== Anionic polar metabolites in mouse 3T3-L1 preadipocytes transfected with control siRNA ==

3T3-L1 is a mouse fibroblast-like preadipocyte line that turns into fat cells when given the MDI cocktail (IBMX, dexamethasone and insulin). These cells carried a non-targeting control siRNA, the reference condition for knockdown of Idh3b, a subunit of the mitochondrial isocitrate dehydrogenase that makes α-ketoglutarate in the TCA cycle. Water-soluble metabolites were extracted and the negatively charged ones were measured by capillary electrophoresis time-of-flight mass spectrometry.

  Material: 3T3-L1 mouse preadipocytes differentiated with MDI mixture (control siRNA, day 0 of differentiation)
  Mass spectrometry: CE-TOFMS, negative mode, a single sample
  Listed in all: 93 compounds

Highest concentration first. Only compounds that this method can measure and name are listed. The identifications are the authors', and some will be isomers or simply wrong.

Lactic acid; Phosphoethanolamine; ATP; Malic acid; 5-Oxoproline; UTP; Pyruvic acid; UDP-N-acetylglucosamine; GTP; 2-Oxoglutaric acid; Citric acid; NAD+.
UDP-glucose; Fumaric acid; Glycerol 3-phosphate; ADP; UDP-glucuronic acid; NADPH; CTP; Dihydroxyacetone phosphate; Threonic acid; Fructose 1,6-bisphosphate; N-Acetylneuraminic acid; O-Phosphoserine.
Glucose 6-phosphate; Succinic acid; NADH; 4-Methyl-2-oxopentanoic acid; CMP-N-acetylneuraminic acid; 3-Phosphoglyceric acid; Isethionic acid; Pantothenic acid; Nonanoic acid; 2-Oxoisovaleric acid; Sedoheptulose 7-phosphate; Ribulose 5-phosphate.
Levulinic acid; UDP; Glucuronic acid; GDP; AMP; Fructose 6-phosphate; CDP-choline; 4-Acetylbutyric acid; Phosphoenolpyruvic acid; Homovanillic acid; N-Acetylaspartic acid; 2-Hydroxyglutaric acid.
cis-Aconitic acid; Malonic acid; Lauric acid; Carbamoylaspartic acid; 3-Hydroxybutyric acid; Sorbitol 6-phosphate; PRPP; GDP-mannose; Hexanoic acid; ADP-glucose; FAD; Uric acid.
NADP+; Octanoic acid; Isocitric acid; N-Acetylglucosamine 6-phosphate; Decanoic acid; 6-Phosphogluconic acid; UMP; 2-Phosphoglyceric acid; Heptanoic acid; 2,3-Bisphosphoglyceric acid; IMP; N-Acetyl-beta-alanine.
Glutaric acid; Ribose 5-phosphate; CDP; 3-Hydroxy-3-methylglutaric acid; Acetyl-CoA; GMP; N-Acetylglucosamine 1-phosphate; CoA; dTTP; Azelaic acid; N-Acetylglutamic acid; CMP.
dCTP; Citraconic acid; Citramalic acid; N-Acetylleucine; N-Acetylphenylalanine; N-Acetylmethionine; Phenaceturic acid; Sebacic acid; Adenosine 3',5'-diphosphate.

Lactic acid ranks first, in line with the high glycolytic flux of cultured cells, followed by phosphoethanolamine, a precursor of membrane phospholipids. Nucleoside triphosphates such as ATP, UTP and GTP sit near the top, and so do the sugar-nucleotide donors UDP-N-acetylglucosamine and UDP-glucose. The method captures only charged, water-soluble compounds, so neutral lipids and most sugars are not covered.